## Arabidopsis thaliana TYRAAT2 (Arogenate dehydrogenase 2, chloroplastic)

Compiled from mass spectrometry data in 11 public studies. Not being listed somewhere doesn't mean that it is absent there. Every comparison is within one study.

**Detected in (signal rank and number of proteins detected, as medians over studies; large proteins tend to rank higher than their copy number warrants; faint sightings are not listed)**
seedling  no. 2900 of 6200 (4 studies, 2600 to 3900)
shoot  no. 2400 of 4100 (2 studies, 2100 to 2700)
seed  no. 4000 of 7800 (1 study)
whole plant  no. 4200 of 8500 (2 studies, 4100 to 4300)

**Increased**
150 mM NaCl for 2 days vs untreated, in Col-0 [seedlings of Arabidopsis thaliana Col-0]: 2.4× (n=3)

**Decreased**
pNHP1 line vs wild type [leaves of 28-day-old Arabidopsis thaliana plants]: 1.7× (n=3)
pNHP2 line vs wild type [leaves of 28-day-old Arabidopsis thaliana plants]: 1.6× (n=3)